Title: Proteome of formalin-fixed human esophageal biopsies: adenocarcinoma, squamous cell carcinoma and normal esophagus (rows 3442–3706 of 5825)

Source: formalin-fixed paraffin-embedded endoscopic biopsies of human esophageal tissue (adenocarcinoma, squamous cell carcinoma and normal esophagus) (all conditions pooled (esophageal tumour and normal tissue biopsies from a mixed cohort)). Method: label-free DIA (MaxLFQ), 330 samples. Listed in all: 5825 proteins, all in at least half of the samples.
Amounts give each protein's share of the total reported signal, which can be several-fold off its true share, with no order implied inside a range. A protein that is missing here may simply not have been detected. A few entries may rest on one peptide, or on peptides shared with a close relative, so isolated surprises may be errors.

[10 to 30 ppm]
- ABCB6, ATP-binding cassette sub-family B member 6
- ABCC3, ATP-binding cassette sub-family C member 3
- ABCC4, ATP-binding cassette sub-family C member 4
- ABCD1, ATP-binding cassette sub-family D member 1
- ACAA1, 3-ketoacyl-CoA thiolase, peroxisomal
- ACSS2, Acetyl-coenzyme A synthetase, cytoplasmic
- ADAP1, Arf-GAP with dual PH domain-containing protein 1
- ADIRF, Adipogenesis regulatory factor
- AGPAT5, 1-acyl-sn-glycerol-3-phosphate acyltransferase epsilon
- AGTRAP, Type-1 angiotensin II receptor-associated protein
- AHCTF1, Protein ELYS
- AKAP13, A-kinase anchor protein 13
- AKAP17A, A-kinase anchor protein 17A
- AKAP9, A-kinase anchor protein 9
- ALCAM, CD166 antigen
- ALDH1A3, Retinaldehyde dehydrogenase 3
- ANGPTL2, Angiopoietin-related protein 2
- ANK3, Ankyrin-3
- ANKRD17, Ankyrin repeat domain-containing protein 17
- ANO6, Anoctamin-6
- ANXA13, Annexin A13
- AP1S2, AP-1 complex subunit sigma-2
- APOBR, Apolipoprotein B receptor
- APOC3, Apolipoprotein C-III
- APOOL, MICOS complex subunit MIC27
- ARFGAP3, ADP-ribosylation factor GTPase-activating protein 3
- ARHGAP26, Rho GTPase-activating protein 26
- ARL6IP4, ADP-ribosylation factor-like protein 6-interacting protein 4
- ARMT1, Damage-control phosphatase ARMT1
- ARRB1, Beta-arrestin-1
- ASH2L, Set1/Ash2 histone methyltransferase complex subunit ASH2
- ATG3, Ubiquitin-like-conjugating enzyme ATG3
- ATG9A, Autophagy-related protein 9A
- ATP6V1F, V-type proton ATPase subunit F
- AURKAIP1, Small ribosomal subunit protein mS38
- BAK1, Bcl-2 homologous antagonist/killer
- BCAR1, Breast cancer anti-estrogen resistance protein 1
- BCAS2, Pre-mRNA-splicing factor SPF27
- BID, BH3-interacting domain death agonist
- BMS1, Ribosome biogenesis protein BMS1 homolog
- BRAT1, Integrator complex assembly factor BRAT1
- BRD4, Bromodomain-containing protein 4
- BUD13, BUD13 homolog
- C4A, Complement C4-A
- C4BPB, C4b-binding protein beta chain
- CAPS, Calcyphosin
- CBX5, Chromobox protein homolog 5
- CCDC12, Coiled-coil domain-containing protein 12
- CD151, CD151 antigen
- CD93, Complement component C1q receptor
- CDCP1, CUB domain-containing protein 1
- CDH13, Cadherin-13
- CDK4, Cyclin-dependent kinase 4
- CEBPZ, CCAAT/enhancer-binding protein zeta
- CEP170, Centrosomal protein of 170 kDa
- CERT1, Ceramide transfer protein
- CHTOP, Chromatin target of PRMT1 protein
- CHUK, Inhibitor of nuclear factor kappa-B kinase subunit alpha
- CLIP2, CAP-Gly domain-containing linker protein 2
- CRAT, Carnitine O-acetyltransferase
- CTDSP1, Carboxy-terminal domain RNA polymerase II polypeptide A small phosphatase 1
- CTTNBP2NL, CTTNBP2 N-terminal-like protein
- CYB5R2, NADH-cytochrome b5 reductase 2
- CYBC1, Cytochrome b-245 chaperone 1
- DAP, Death-associated protein 1
- DDX3Y, ATP-dependent RNA helicase DDX3Y
- DDX52, Probable ATP-dependent RNA helicase DDX52
- DMAC2L, ATP synthase subunit s, mitochondrial
- DOCK2, Dedicator of cytokinesis protein 2
- DOCK8, Dedicator of cytokinesis protein 8
- DOK2, Docking protein 2
- DPP9, Dipeptidyl peptidase 9
- EARS2, Nondiscriminating glutamyl-tRNA synthetase EARS2, mitochondrial
- ECI2, Enoyl-CoA delta isomerase 2
- EEF1E1, Eukaryotic translation elongation factor 1 epsilon-1
- EFEMP1, EGF-containing fibulin-like extracellular matrix protein 1
- ELMO3, Engulfment and cell motility protein 3
- ELN, Elastin
- ENOPH1, Enolase-phosphatase E1
- ENSA, Alpha-endosulfine
- ENY2, Transcription and mRNA export factor ENY2
- EPHB4, Ephrin type-B receptor 4
- EXOC6B, Exocyst complex component 6B
- F5, Coagulation factor V
- FAF1, FAS-associated factor 1
- FAM3C, Protein FAM3C
- FNBP1, Formin-binding protein 1
- FRYL, Protein furry homolog-like
- GABPA, GA-binding protein alpha chain
- GALC, Galactocerebrosidase
- GALNT6, Polypeptide N-acetylgalactosaminyltransferase 6
- GALT, Galactose-1-phosphate uridylyltransferase
- GCLM, Glutamate--cysteine ligase regulatory subunit
- GIMAP1, GTPase IMAP family member 1
- GK, Glycerol kinase
- GMPR2, GMP reductase 2
- GNL3L, Guanine nucleotide-binding protein-like 3-like protein
- GOLGA2, Golgin subfamily A member 2
- GOLGA4, Golgin subfamily A member 4
- GPC1, Glypican-1
- GPD1, Glycerol-3-phosphate dehydrogenase [NAD(+)], cytoplasmic
- GPR89A/GPR89B, Golgi pH regulator A
- GTF3C2, General transcription factor 3C polypeptide 2
- GTPBP1, GTP-binding protein 1
- GUCY1A1, Guanylate cyclase soluble subunit alpha-1
- HAX1, HCLS1-associated protein X-1
- HERC4, Probable E3 ubiquitin-protein ligase HERC4
- HMGA1, High mobility group protein HMG-I/HMG-Y
- HOOK1, Protein Hook homolog 1
- HOOK3, Protein Hook homolog 3
- IAH1, Isoamyl acetate-hydrolyzing esterase 1 homolog
- IDUA, Alpha-L-iduronidase
- IGHV3-49, Immunoglobulin heavy variable 3-49
- IGHV4-28, Immunoglobulin heavy variable 4-28
- IL16, Pro-interleukin-16
- INSR, Insulin receptor
- INTS1, Integrator complex subunit 1
- INTS10, Integrator complex subunit 10
- IPO8, Importin-8
- IRF3, Interferon regulatory factor 3
- ITCH, E3 ubiquitin-protein ligase Itchy homolog
- ITIH5, Inter-alpha-trypsin inhibitor heavy chain H5
- KIDINS220, Kinase D-interacting substrate of 220 kDa
- KIF1B, Kinesin-like protein KIF1B
- KLC2, Kinesin light chain 2
- KLK13, Kallikrein-13
- L2HGDH, L-2-hydroxyglutarate dehydrogenase, mitochondrial
- LAMA2, Laminin subunit alpha-2
- LARP4B, La-related protein 4B
- LEO1, RNA polymerase-associated protein LEO1
- LMTK2, Serine/threonine-protein kinase LMTK2
- LPA, Apolipoprotein(a)
- LPCAT1, Lysophosphatidylcholine acyltransferase 1
- LPXN, Leupaxin
- LRP10, Low-density lipoprotein receptor-related protein 10
- LRRC25, Leucine-rich repeat-containing protein 25
- LSP1, Lymphocyte-specific protein 1
- LYPLAL1, Lysophospholipase-like protein 1
- LZIC, Protein LZIC
- MAEA, E3 ubiquitin-protein transferase MAEA
- MAN1A1, Mannosyl-oligosaccharide 1,2-alpha-mannosidase IA
- MAP2K4, Dual specificity mitogen-activated protein kinase kinase 4
- MAP7D1, MAP7 domain-containing protein 1
- MARK3, MAP/microtubule affinity-regulating kinase 3
- MATN2, Matrilin-2
- MCL1, Induced myeloid leukemia cell differentiation protein Mcl-1
- MED23, Mediator of RNA polymerase II transcription subunit 23
- METTL13, eEF1A lysine and N-terminal methyltransferase
- MLKL, Mixed lineage kinase domain-like protein
- MPZL1, Myelin protein zero-like protein 1
- MRPL11, Large ribosomal subunit protein uL11m
- MRPL16, Large ribosomal subunit protein uL16m
- MRPL34, Large ribosomal subunit protein bL34m
- MSI2, RNA-binding protein Musashi homolog 2
- MYD88, Myeloid differentiation primary response protein MyD88
- MYL6B, Myosin light chain 6B
- MYO9B, Unconventional myosin-IXb
- NCBP3, Nuclear cap-binding protein subunit 3
- NCOR2, Nuclear receptor corepressor 2
- NDUFS8, NADH dehydrogenase [ubiquinone] iron-sulfur protein 8, mitochondrial
- NECAP1, Adaptin ear-binding coat-associated protein 1
- NMI, N-myc-interactor
- NOB1, RNA-binding protein NOB1
- NRP1, Neuropilin-1
- NSA2, Ribosome biogenesis protein NSA2 homolog
- NT5C3A, Cytosolic 5'-nucleotidase 3A
- OCRL, Inositol polyphosphate 5-phosphatase OCRL
- ODR4, Protein odr-4 homolog
- OPTN, Optineurin
- OSBPL3, Oxysterol-binding protein-related protein 3
- OTULIN, Ubiquitin thioesterase otulin
- PAK1, Serine/threonine-protein kinase PAK 1
- PAK4, Serine/threonine-protein kinase PAK 4
- PARD6B, Partitioning defective 6 homolog beta
- PARN, Poly(A)-specific ribonuclease PARN
- PAXX, Protein PAXX
- PDS5B, Sister chromatid cohesion protein PDS5 homolog B
- PI3, Elafin
- PIGS, GPI-anchor transamidase component PIGS
- PLOD2, Procollagen-lysine,2-oxoglutarate 5-dioxygenase 2
- PNO1, RNA-binding protein PNO1
- POLR1B, DNA-directed RNA polymerase I subunit RPA2
- POLR1D, DNA-directed RNA polymerases I and III subunit RPAC2
- POP1, Ribonucleases P/MRP protein subunit POP1
- PPFIA1, Liprin-alpha-1
- PPIC, Peptidyl-prolyl cis-trans isomerase C
- PPM1F, Protein phosphatase 1F
- PPP6R1, Serine/threonine-protein phosphatase 6 regulatory subunit 1
- PRKAR2B, cAMP-dependent protein kinase type II-beta regulatory subunit
- PRUNE2, Protein prune homolog 2
- QPCTL, Glutaminyl-peptide cyclotransferase-like protein
- RAB3GAP1, Rab3 GTPase-activating protein catalytic subunit
- RAB4B, Ras-related protein Rab-4B
- RABGAP1, Rab GTPase-activating protein 1
- RALGAPB, Ral GTPase-activating protein subunit beta
- RASAL3, RAS protein activator like-3
- RBM28, RNA-binding protein 28
- RBM34, RNA-binding protein 34
- RBM6, RNA-binding protein 6
- RBP4, Retinol-binding protein 4
- RIN1, Ras and Rab interactor 1
- RIPK3, Receptor-interacting serine/threonine-protein kinase 3
- RMND1, Required for meiotic nuclear division protein 1 homolog
- RSRC2, Arginine/serine-rich coiled-coil protein 2
- RTF1, RNA polymerase-associated protein RTF1 homolog
- RWDD4, RWD domain-containing protein 4
- SEH1L, Nucleoporin SEH1
- SEPTIN6, Septin-6
- SERPINB13, Serpin B13
- SGSH, N-sulphoglucosamine sulphohydrolase
- SGSM3, Small G protein signaling modulator 3
- SNTB1, Beta-1-syntrophin
- SNX4, Sorting nexin-4
- SORBS2, Sorbin and SH3 domain-containing protein 2
- SPARC, SPARC
- SPCS3, Signal peptidase complex subunit 3
- SPOUT1, 28S rRNA (uridine-N(3))-methyltransferase
- SQSTM1, Sequestosome-1
- ST14, Suppressor of tumorigenicity 14 protein
- STK4, Serine/threonine-protein kinase 4
- STRBP, Spermatid perinuclear RNA-binding protein
- STX5, Syntaxin-5
- STX8, Syntaxin-8
- SUDS3, Sin3 histone deacetylase corepressor complex component SDS3
- SYNGR1, Synaptogyrin-1
- TACC2, Transforming acidic coiled-coil-containing protein 2
- TAOK3, Serine/threonine-protein kinase TAO3
- TBK1, Serine/threonine-protein kinase TBK1
- TC2N, Tandem C2 domains nuclear protein
- TCAF1, TRPM8 channel-associated factor 1
- THOC5, THO complex subunit 5
- TIMM21, Mitochondrial import inner membrane translocase subunit Tim21
- TIMMDC1, Complex I assembly factor TIMMDC1, mitochondrial
- TIMP3, Metalloproteinase inhibitor 3
- TMEM160, Transmembrane protein 160
- TMEM263, Transmembrane protein 263
- TMEM30A, Cell cycle control protein 50A
- TMTC3, Protein O-mannosyl-transferase TMTC3
- TMX2, Thioredoxin-related transmembrane protein 2
- TP53BP2, Apoptosis-stimulating of p53 protein 2
- TPRN, Taperin
- TRABD, TraB domain-containing protein
- TRAPPC9, Trafficking protein particle complex subunit 9
- TRIM3, Tripartite motif-containing protein 3
- TRIM56, E3 ubiquitin-protein ligase TRIM56
- TRIR, Telomerase RNA component interacting RNase
- TRNT1, CCA tRNA nucleotidyltransferase 1, mitochondrial
- TRPC4, Short transient receptor potential channel 4
- TRRAP, Transformation/transcription domain-associated protein
- TTC39B, Tetratricopeptide repeat protein 39B
- TXLNG, Gamma-taxilin
- UACA, Uveal autoantigen with coiled-coil domains and ankyrin repeats
- UBE2O, (E3-independent) E2 ubiquitin-conjugating enzyme
- UCK2, Uridine-cytidine kinase 2
- UTP11, Probable U3 small nucleolar RNA-associated protein 11
- VMP1, Vacuole membrane protein 1
- VSIG2, V-set and immunoglobulin domain-containing protein 2
- WDR81, WD repeat-containing protein 81
- XPO5, Exportin-5
- YAP1, Transcriptional coactivator YAP1
- ZC3H14, Zinc finger CCCH domain-containing protein 14
- ZMAT2, Zinc finger matrin-type protein 2
- ZMIZ2, Zinc finger MIZ domain-containing protein 2
- ZMPSTE24, CAAX prenyl protease 1 homolog
- ZNRF2, E3 ubiquitin-protein ligase ZNRF2